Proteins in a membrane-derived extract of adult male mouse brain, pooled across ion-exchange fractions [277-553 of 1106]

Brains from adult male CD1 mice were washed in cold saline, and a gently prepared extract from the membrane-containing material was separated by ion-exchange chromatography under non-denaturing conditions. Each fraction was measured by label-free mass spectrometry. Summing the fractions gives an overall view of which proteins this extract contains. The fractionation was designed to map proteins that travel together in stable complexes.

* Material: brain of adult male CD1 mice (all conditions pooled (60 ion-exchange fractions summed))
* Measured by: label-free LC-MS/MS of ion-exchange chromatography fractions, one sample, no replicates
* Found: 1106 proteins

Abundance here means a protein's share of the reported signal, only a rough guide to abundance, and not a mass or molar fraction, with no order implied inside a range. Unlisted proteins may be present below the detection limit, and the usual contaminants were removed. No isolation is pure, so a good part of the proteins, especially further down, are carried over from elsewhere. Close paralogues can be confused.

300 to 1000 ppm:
* Acaa1a/Acaa1b – 3-ketoacyl-CoA thiolase A, peroxisomal; annotated in: peroxisome
* Acly – ATP-citrate synthase; annotated in: cytoplasm and cytosol
* Acot13 – Acyl-coenzyme A thioesterase 13; annotated in: cytoplasm and cytosol
* Actn4 – Alpha-actinin-4; annotated in: nucleus and cytoplasm
* Aifm1 – Apoptosis-inducing factor 1, mitochondrial; annotated in: mitochondrion and cytoplasm
* Aldh1a1 – Aldehyde dehydrogenase 1A1; annotated in: cytoplasm and cytosol
* Aldh1l1 – Cytosolic 10-formyltetrahydrofolate dehydrogenase; annotated in: cytoplasm and cytosol
* Aldh4a1 – Delta-1-pyrroline-5-carboxylate dehydrogenase, mitochondrial; annotated in: mitochondrion
* Anxa11 – Annexin A11; annotated in: cytoplasm and melanosome
* Ap1b1 – AP-1 complex subunit beta-1; annotated in: cytoplasmic vesicle and clathrin-coated vesicle membrane
* Ap2s1 – AP-2 complex subunit sigma; annotated in: cell membrane and membrane
* Arpc3 – Actin-related protein 2/3 complex subunit 3; annotated in: cytoplasm and cytoskeleton
* Atp5po – ATP synthase peripheral stalk subunit OSCP, mitochondrial; annotated in: mitochondrion
* Atp6v1g2 – V-type proton ATPase subunit G 2; annotated in: melanosome and cytoplasmic vesicle
* Bpnt1 – 3'(2'),5'-bisphosphate nucleotidase 1
* Calb1 – Calbindin
* Camkv – CaM kinase-like vesicle-associated protein; annotated in: cell membrane and cytoplasmic vesicle membrane
* Cap1 – Adenylyl cyclase-associated protein 1; annotated in: cell membrane
* Capza2 – F-actin-capping protein subunit alpha-2
* Clic4 – Chloride intracellular channel protein 4; annotated in: cytoplasm and cytoskeleton
* Cmpk1 – UMP-CMP kinase; annotated in: nucleus and cytoplasm
* Csrp1 – Cysteine and glycine-rich protein 1; annotated in: nucleus
* Cyfip2 – Cytoplasmic FMR1-interacting protein 2; annotated in: cytoplasm and nucleus
* Dlg2 – Disks large homolog 2; annotated in: cell membrane and postsynaptic density
* Dlst – Dihydrolipoyllysine-residue succinyltransferase component of 2-oxoglutarate dehydrogenase complex, mitochondrial; annotated in: mitochondrion and nucleus
* Erp29 – Endoplasmic reticulum resident protein 29; annotated in: endoplasmic reticulum and melanosome
* Fahd2a – Oxaloacetate tautomerase Fahd2a, mitochondrial; annotated in: mitochondrion
* Gda – Guanine deaminase
* Glo1 – Lactoylglutathione lyase
* Gmfb – Glia maturation factor beta
* Gnao1 – Guanine nucleotide-binding protein G(o) subunit alpha; annotated in: cell membrane and membrane
* Gpd1l – Glycerol-3-phosphate dehydrogenase 1-like protein; annotated in: cytoplasm
* Grhpr – Glyoxylate reductase/hydroxypyruvate reductase
* Gsr – Glutathione reductase, mitochondrial; annotated in: mitochondrion and cytoplasm
* Gstm5 – Glutathione S-transferase Mu 5; annotated in: cytoplasm
* Hmgb1 – High mobility group protein B1; annotated in: nucleus and cytoplasm
* Idh2 – Isocitrate dehydrogenase [NADP], mitochondrial; annotated in: mitochondrion
* Impa1 – Inositol monophosphatase 1; annotated in: cytoplasm
* Ivd – Isovaleryl-CoA dehydrogenase, mitochondrial; annotated in: mitochondrion
* Lasp1 – LIM and SH3 domain protein 1; annotated in: cytoplasm and cell cortex
* Map2k1 – Dual specificity mitogen-activated protein kinase kinase 1; annotated in: cytoplasm and cytoskeleton
* Marcks – Myristoylated alanine-rich C-kinase substrate; annotated in: cell membrane and cytoplasm
* Me1 – NADP-dependent malic enzyme; annotated in: cytoplasm
* Napb – Beta-soluble NSF attachment protein; annotated in: membrane
* Naxe – NAD(P)H-hydrate epimerase; annotated in: mitochondrion and secreted
* Nsfl1c – NSFL1 cofactor p47; annotated in: nucleus and Golgi
* Pcmt1 – Protein-L-isoaspartate(D-aspartate) O-methyltransferase; annotated in: cytoplasm and cytosol
* Pdxp – Chronophin; annotated in: cytoplasm and cytosol
* Pea15 – Astrocytic phosphoprotein PEA-15; annotated in: cytoplasm
* Pitpna – Phosphatidylinositol transfer protein alpha isoform; annotated in: cytoplasm and nucleus
* Ppa2 – Inorganic pyrophosphatase 2, mitochondrial; annotated in: mitochondrion
* Ppp1ca – Serine/threonine-protein phosphatase PP1-alpha catalytic subunit; annotated in: cytoplasm and nucleus
* Ppp1r7 – Protein phosphatase 1 regulatory subunit 7; annotated in: nucleus
* Ppp3ca – Protein phosphatase 3 catalytic subunit alpha; annotated in: cytoplasm and cell membrane
* Psd3 – PH and SEC7 domain-containing protein 3; annotated in: cell membrane and cell projection
* Psma5 – Proteasome subunit alpha type-5; annotated in: cytoplasm and nucleus
* Psma7 – Proteasome subunit alpha type-7; annotated in: cytoplasm and nucleus
* Psmb1 – Proteasome subunit beta type-1; annotated in: cytoplasm and nucleus
* Psmb5 – Proteasome subunit beta type-5; annotated in: cytoplasm and nucleus
* Ptgds – Prostaglandin-H2 D-isomerase; annotated in: rough endoplasmic reticulum and nucleus
* Ptma – Prothymosin alpha; annotated in: nucleus
* Ptms – Parathymosin
* Pura – Transcriptional activator protein Pur-alpha; annotated in: nucleus
* Pygm – Glycogen phosphorylase, muscle form
* Sars1 – Serine--tRNA ligase, cytoplasmic; annotated in: cytoplasm and nucleus
* Scrn1 – Secernin-1; annotated in: cytoplasm
* Septin7 – Septin-7; annotated in: cytoplasm and chromosome
* Sucla2 – Succinate--CoA ligase [ADP-forming] subunit beta, mitochondrial; annotated in: mitochondrion
* Suclg1 – Succinate--CoA ligase [ADP/GDP-forming] subunit alpha, mitochondrial; annotated in: mitochondrion
* Tagln – Transgelin; annotated in: cytoplasm
* Timm10 – Mitochondrial import inner membrane translocase subunit Tim10; annotated in: mitochondrion
* Tpm1 – Tropomyosin 1, alpha
* Usp5 – Ubiquitin carboxyl-terminal hydrolase 5; annotated in: cytoplasm and stress granule

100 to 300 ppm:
* Aak1 – AP2-associated protein kinase 1; annotated in: cell membrane and membrane
* Acad8 – Isobutyryl-CoA dehydrogenase, mitochondrial; annotated in: mitochondrion
* Acat3 – Acetyl-Coenzyme A acetyltransferase 3
* Aco1 – Cytoplasmic aconitate hydratase; annotated in: cytoplasm and cytosol
* Acot2 – Acyl-coenzyme A thioesterase 2, mitochondrial; annotated in: mitochondrion
* Acp1 – Low molecular weight phosphotyrosine protein phosphatase; annotated in: cytoplasm
* Acy1 – Aminoacylase-1; annotated in: cytoplasm
* Adk – Adenosine kinase; annotated in: nucleus and cytoplasm
* Ahcyl1/Ahcyl2 – S-adenosylhomocysteine hydrolase-like protein 1; annotated in: endoplasmic reticulum and cytoplasm
* Ak2 – Adenylate kinase 2, mitochondrial; annotated in: mitochondrion
* Akr1b1 – Aldo-keto reductase family 1 member B1; annotated in: cytoplasm
* Akr7a2 – Aflatoxin B1 aldehyde reductase member 2; annotated in: mitochondrion and Golgi
* Aldh1b1 – Aldehyde dehydrogenase X, mitochondrial; annotated in: mitochondrion
* Anxa2 – Annexin A2; annotated in: secreted and extracellular space
* Apoh – Beta-2-glycoprotein 1; annotated in: secreted
* Arpc4 – Actin-related protein 2/3 complex subunit 4; annotated in: cytoplasm and cytoskeleton
* Arsb – Arylsulfatase B; annotated in: lysosome and cell surface
* Asl – Argininosuccinate lyase
* Aspa – Aspartoacylase; annotated in: cytoplasm and nucleus
* Atic – Bifunctional purine biosynthesis protein ATIC; annotated in: cytoplasm and cytosol
* Atox1 – Copper transport protein ATOX1
* Atp5f1e – ATP synthase F(1) complex subunit epsilon, mitochondrial; annotated in: mitochondrion
* Atp6v1h – V-type proton ATPase subunit H; annotated in: cytoplasmic vesicle and clathrin-coated vesicle membrane
* Auh – Methylglutaconyl-CoA hydratase, mitochondrial; annotated in: mitochondrion
* Blmh – Bleomycin hydrolase; annotated in: cytoplasm and cytoplasmic granule
* Blvra – Biliverdin reductase A; annotated in: cytoplasm and cytosol
* Bpgm – Bisphosphoglycerate mutase
* C3 – Complement C3; annotated in: secreted and cell surface
* Ca8 – Carbonic anhydrase-related protein
* Cab39 – Calcium-binding protein 39; annotated in: cytoplasm
* Cacnb4 – Voltage-dependent L-type calcium channel subunit beta-4
* Cacybp – Calcyclin-binding protein; annotated in: nucleus and cytoplasm
* Cand1 – Cullin-associated NEDD8-dissociated protein 1; annotated in: cytoplasm and nucleus
* Capn2 – Calpain-2 catalytic subunit; annotated in: cytoplasm and cell membrane
* Capzb – F-actin-capping protein subunit beta; annotated in: cytoplasm and cytoskeleton
* Cat – Catalase; annotated in: peroxisome
* Cct2 – T-complex protein 1 subunit beta; annotated in: cytoplasm
* Cct5 – T-complex protein 1 subunit epsilon; annotated in: cytoplasm and cytoskeleton
* Cct6a – T-complex protein 1 subunit zeta; annotated in: cytoplasm
* Cct7 – T-complex protein 1 subunit eta; annotated in: cytoplasm
* Cdc37 – Hsp90 co-chaperone Cdc37; annotated in: cytoplasm
* Cfl2 – Cofilin-2; annotated in: nucleus and cytoplasm
* Chordc1 – Cysteine and histidine-rich domain-containing protein 1
* Cisd1 – CDGSH iron-sulfur domain-containing protein 1; annotated in: mitochondrion
* Cndp2 – Cytosolic non-specific dipeptidase; annotated in: cytoplasm
* Cntn1 – Contactin-1; annotated in: cell membrane
* Cntn2 – Contactin-2; annotated in: cell membrane
* Coro1b – Coronin-1B; annotated in: cytoplasm and cytoskeleton
* Cp – Ceruloplasmin; annotated in: secreted
* Cplx2 – Complexin-2; annotated in: cytoplasm and cytosol
* Crk – Adapter molecule crk; annotated in: cytoplasm and cell membrane
* Cryz – Quinone oxidoreductase; annotated in: cytoplasm
* Cst3 – Cystatin-C; annotated in: secreted
* Ctbp1 – C-terminal-binding protein 1; annotated in: cytoplasm and nucleus
* Cyrib – CYFIP-related Rac1 interactor B; annotated in: membrane and mitochondrion
* Ddah2 – Putative hydrolase DDAH2; annotated in: cytoplasm and mitochondrion
* Ddb1 – DNA damage-binding protein 1; annotated in: cytoplasm and nucleus
* Ddx39b/Ddx39a – Spliceosome RNA helicase Ddx39b; annotated in: nucleus and cytoplasm
* Decr1 – 2,4-dienoyl-CoA reductase [(3E)-enoyl-CoA-producing], mitochondrial; annotated in: mitochondrion
* Eci1 – Enoyl-CoA delta isomerase 1, mitochondrial; annotated in: mitochondrion
* Eci2/Eci3 – Enoyl-CoA delta isomerase 2; annotated in: mitochondrion and peroxisome
* Eef1b – Elongation factor 1-beta
* Eif3j1/Eif3j2 – Eukaryotic translation initiation factor 3 subunit J-A; annotated in: cytoplasm
* Eif4h – Eukaryotic translation initiation factor 4H; annotated in: cytoplasm and perinuclear region
* Elob – Elongin-B; annotated in: nucleus
* Epb41l3 – Band 4.1-like protein 3; annotated in: cytoplasm and cytoskeleton
* Epdr1 – Mammalian ependymin-related protein 1; annotated in: lysosome and secreted
* Erp44 – Endoplasmic reticulum resident protein 44; annotated in: endoplasmic reticulum
* Extl1 – Exostosin-like 1; annotated in: endoplasmic reticulum
* Fabp7 – Fatty acid-binding protein, brain; annotated in: cytoplasm
* Fdps – Farnesyl pyrophosphate synthase; annotated in: cytoplasm
* Fgf12 – Fibroblast growth factor 12; annotated in: nucleus
* Fis1 – Mitochondrial fission 1 protein; annotated in: mitochondrion and peroxisome
* Fubp1 – Far upstream element-binding protein 1; annotated in: nucleus
* G6pdx – Glucose-6-phosphate 1-dehydrogenase X; annotated in: cytoplasm and cytosol
* Gfer – FAD-linked sulfhydryl oxidase ALR; annotated in: mitochondrion
* Gmps – GMP synthase [glutamine-hydrolyzing]; annotated in: cytoplasm and cytosol
* Gnaq – Guanine nucleotide-binding protein G(q) subunit alpha; annotated in: cell membrane and Golgi
* Gnb5 – Guanine nucleotide-binding protein subunit beta-5; annotated in: membrane
* Grb2 – Growth factor receptor-bound protein 2; annotated in: nucleus and cytoplasm
* Gsk3b – Glycogen synthase kinase-3 beta; annotated in: cytoplasm and nucleus
* Gsto1 – Glutathione S-transferase omega-1; annotated in: cytoplasm and cytosol
* Gstz1 – Maleylacetoacetate isomerase; annotated in: cytoplasm
* Hadh – Hydroxyacyl-coenzyme A dehydrogenase, mitochondrial; annotated in: mitochondrion and nucleus
* Hnrnpd – Heterogeneous nuclear ribonucleoprotein D0; annotated in: nucleus and cytoplasm
* Hnrnpk – Heterogeneous nuclear ribonucleoprotein K; annotated in: cytoplasm and nucleus
* Hsd17b4 – Peroxisomal multifunctional enzyme type 2; annotated in: peroxisome
* Hsp90b1 – Endoplasmin; annotated in: endoplasmic reticulum and sarcoplasmic reticulum lumen
* Hsph1 – Heat shock protein 105 kDa; annotated in: cytoplasm and nucleus
* Hyi – Putative hydroxypyruvate isomerase
* Isoc2a – Isochorismatase domain-containing protein 2A; annotated in: cytoplasm and nucleus
* Itpa – Inosine triphosphate pyrophosphatase; annotated in: cytoplasm
* Khsrp – Far upstream element-binding protein 2; annotated in: nucleus and cytoplasm
* Lap3 – Cytosol aminopeptidase; annotated in: cytoplasm
* Lgalsl – Galectin-related protein
* Lta4h – Leukotriene A-4 hydrolase; annotated in: cytoplasm
* Lypla2 – Acyl-protein thioesterase 2; annotated in: cytoplasm
* Map4 – Microtubule-associated protein 4; annotated in: cytoplasm and cytoskeleton
* Mapre1 – Microtubule-associated protein RP/EB family member 1; annotated in: cytoplasm and cytoskeleton
* Mecr – Enoyl-[acyl-carrier-protein] reductase, mitochondrial; annotated in: mitochondrion
* Mpi – Mannose-6-phosphate isomerase; annotated in: cytoplasm
* Mtpn – Myotrophin; annotated in: cytoplasm and nucleus
* Mul1 – Mitochondrial ubiquitin ligase activator of NFKB 1; annotated in: mitochondrion and peroxisome
* Nap1l4 – Nucleosome assembly protein 1-like 4; annotated in: nucleus and cytoplasm
* Nars1 – Asparagine--tRNA ligase, cytoplasmic; annotated in: cytoplasm
* Naxd – ATP-dependent (S)-NAD(P)H-hydrate dehydratase; annotated in: mitochondrion
* Ncald/Hpca – Neurocalcin-delta
* Ncan – Neurocan core protein; annotated in: secreted
* Ncl – Nucleolin; annotated in: nucleus and nucleolus
* Ndrg1 – Protein NDRG1; annotated in: cytoplasm and cytosol
* Ndufa2 – NADH dehydrogenase [ubiquinone] 1 alpha subcomplex subunit 2; annotated in: mitochondrion
* Ndufa7 – NADH dehydrogenase [ubiquinone] 1 alpha subcomplex subunit 7; annotated in: mitochondrion
* Nedd8 – Ubiquitin-like protein NEDD8; annotated in: nucleus
* Nit2 – Omega-amidase NIT2; annotated in: cytoplasm
* Nudt3 – Diphosphoinositol polyphosphate phosphohydrolase 1; annotated in: cytoplasm and nucleus
* Ogdhl – 2-oxoglutarate dehydrogenase-like, mitochondrial
* Ola1 – Obg-like ATPase 1; annotated in: cytoplasm and nucleus
* Otub1 – Ubiquitin thioesterase OTUB1; annotated in: cytoplasm
* Pa2g4 – Proliferation-associated protein 2G4; annotated in: cytoplasm and nucleus
* Pacsin2 – Protein kinase C and casein kinase substrate in neurons protein 2; annotated in: cytoplasm and cytoskeleton
* Pafah1b1 – Platelet-activating factor acetylhydrolase IB subunit beta; annotated in: cytoplasm and cytoskeleton
* Pafah1b2 – Platelet-activating factor acetylhydrolase IB subunit alpha2; annotated in: cytoplasm
* Paics – Bifunctional phosphoribosylaminoimidazole carboxylase/phosphoribosylaminoimidazole succinocarboxamide synthetase
* Palm – Paralemmin-1; annotated in: cell membrane and cell projection
* Pcbp2 – Poly(rC)-binding protein 2; annotated in: nucleus and cytoplasm
* Pcp4l1 – Purkinje cell protein 4-like protein 1
* Pdhx – Pyruvate dehydrogenase protein X component, mitochondrial; annotated in: mitochondrion
* Pgd – 6-phosphogluconate dehydrogenase, decarboxylating; annotated in: cytoplasm
* Pgls – 6-phosphogluconolactonase; annotated in: cytoplasm
* Pgm2l1 – Glucose 1,6-bisphosphate synthase; annotated in: cytoplasm and cytosol
* Pgm3 – Phosphoacetylglucosamine mutase
* Phgdh – D-3-phosphoglycerate dehydrogenase
* Phyhip – Phytanoyl-CoA hydroxylase-interacting protein
* Phyhipl – Phytanoyl-CoA hydroxylase-interacting protein-like
* Plcxd3 – PI-PLC X domain-containing protein 3; annotated in: cytoplasm
* Pld3 – 5'-3' exonuclease PLD3; annotated in: endoplasmic reticulum and lysosome
* Plp1 – Myelin proteolipid protein; annotated in: cell membrane and myelin membrane
* Ppif – Peptidyl-prolyl cis-trans isomerase F, mitochondrial; annotated in: mitochondrion
* Ppm1a – Protein phosphatase 1A; annotated in: nucleus and cytoplasm
* Ppp1r1b – Protein phosphatase 1 regulatory subunit 1B; annotated in: cytoplasm
* Ppp2r5e – Serine/threonine-protein phosphatase 2A 56 kDa regulatory subunit epsilon isoform; annotated in: cytoplasm
* Ppp3r1 – Calcineurin subunit B type 1; annotated in: cytoplasm and cytosol
* Ppp5c – Serine/threonine-protein phosphatase 5; annotated in: nucleus and cytoplasm
* Prdx4 – Peroxiredoxin-4; annotated in: cytoplasm and endoplasmic reticulum
* Prps1 – Ribose-phosphate pyrophosphokinase 1
* Psap – Prosaposin; annotated in: secreted and lysosome
* Psma2 – Proteasome subunit alpha type-2; annotated in: cytoplasm and nucleus
* Psma3 – Proteasome subunit alpha type-3; annotated in: cytoplasm and nucleus
* Psma4 – Proteasome subunit alpha type-4; annotated in: cytoplasm and nucleus
* Psma6 – Proteasome subunit alpha type-6; annotated in: cytoplasm and nucleus
* Psmb2 – Proteasome subunit beta type-2; annotated in: cytoplasm and nucleus
* Psmb4 – Proteasome subunit beta type-4; annotated in: cytoplasm and nucleus
* Psmb6 – Proteasome subunit beta type-6; annotated in: cytoplasm and nucleus
* Psmb7 – Proteasome subunit beta type-7; annotated in: cytoplasm and nucleus
* Ptges3 – Prostaglandin E synthase 3; annotated in: cytoplasm
* Ptgr2 – Prostaglandin reductase 2; annotated in: cytoplasm
* Ptpa – Serine/threonine-protein phosphatase 2A activator; annotated in: cytoplasm and nucleus
* Rad23b – UV excision repair protein RAD23 homolog B; annotated in: nucleus and cytoplasm
* Ranbp1 – Ran-specific GTPase-activating protein
* Rdx – Radixin; annotated in: cell membrane and cytoplasm
* Rgs6 – Regulator of G-protein signaling 6; annotated in: cytoplasm and cytosol
* Rock2 – Rho-associated protein kinase 2; annotated in: cytoplasm and cell membrane
* Rplp2 – Large ribosomal subunit protein P2
* Rps8 – Small ribosomal subunit protein eS8; annotated in: cytoplasm and membrane
* Rpsa – Small ribosomal subunit protein uS2; annotated in: cell membrane and cytoplasm
* Rtn1 – Reticulon-1; annotated in: endoplasmic reticulum and Golgi
* S100b – Protein S100-B; annotated in: cytoplasm and nucleus
* Scp2 – Sterol carrier protein 2; annotated in: cytoplasm and peroxisome
* Selenbp1/Selenbp2 – Methanethiol oxidase; annotated in: nucleus and cytoplasm
* Sepsecs – O-phosphoseryl-tRNA(Sec) selenium transferase; annotated in: cytoplasm
* Septin11 – Septin-11; annotated in: cytoplasm and cytoskeleton
* Serpinb1a – Leukocyte elastase inhibitor A; annotated in: secreted and cytoplasm
* Serpinb9b – R86
* Sh3bgrl3 – SH3 domain-binding glutamic acid-rich-like protein 3; annotated in: cytoplasm and cytosol
* Skp1 – S-phase kinase-associated protein 1
* Slc25a4/Slc25a31 – ADP/ATP translocase 1; annotated in: mitochondrion and membrane
* Snd1 – Staphylococcal nuclease domain-containing protein 1; annotated in: cytoplasm and nucleus
* Snx12 – Sorting nexin-12; annotated in: membrane
* Sord – Sorbitol dehydrogenase; annotated in: mitochondrion and cell projection
* Sumo2 – Small ubiquitin-related modifier 2; annotated in: nucleus and pml body
* Syt1 – Synaptotagmin-1; annotated in: cytoplasmic vesicle and secretory vesicle membrane
* Tagln2 – Transgelin-2
* Tbc1d24 – TBC1 domain family member 24; annotated in: cell membrane and cytoplasm
* Tceal5 – Transcription elongation factor A protein-like 5; annotated in: nucleus
* Tcp1 – T-complex protein 1 subunit alpha; annotated in: cytoplasm and cytosol
* Thy1 – Thy-1 membrane glycoprotein; annotated in: cell membrane
* Tpm3 – Tropomyosin alpha-3 chain; annotated in: cytoplasm and cytoskeleton
* Tppp3 – Tubulin polymerization-promoting protein family member 3; annotated in: cytoplasm and cytoskeleton
* Tpt1 – Translationally-controlled tumor protein; annotated in: cytoplasm
* Ttn – Titin; annotated in: cytoplasm and nucleus
* Ttr – Transthyretin; annotated in: secreted
* Txnl1 – Thioredoxin-like protein 1; annotated in: cytoplasm and nucleus
* Ube2d3 – Ubiquitin-conjugating enzyme E2 D3; annotated in: cell membrane and endosome membrane
* Uggt1 – UDP-glucose:glycoprotein glucosyltransferase 1; annotated in: endoplasmic reticulum
* Ugp2 – UTP--glucose-1-phosphate uridylyltransferase; annotated in: cytoplasm
* Uqcrc2 – Cytochrome b-c1 complex subunit 2, mitochondrial; annotated in: mitochondrion
* Uqcrh – Cytochrome b-c1 complex subunit 6, mitochondrial; annotated in: mitochondrion
* Vcl – Vinculin; annotated in: cell membrane and cell junction
* Vps29 – Vacuolar protein sorting-associated protein 29; annotated in: cytoplasm and membrane
* Wars1 – Tryptophan--tRNA ligase, cytoplasmic; annotated in: cytoplasm
* Wasf1 – Actin-binding protein WASF1; annotated in: cytoplasm and cytoskeleton
* Wbp2 – WW domain-binding protein 2; annotated in: cytoplasm and nucleus
* Xpnpep1 – Xaa-Pro aminopeptidase 1; annotated in: cytoplasm and cytosol
* Ykt6 – Synaptobrevin homolog YKT6; annotated in: cytoplasm and cytosol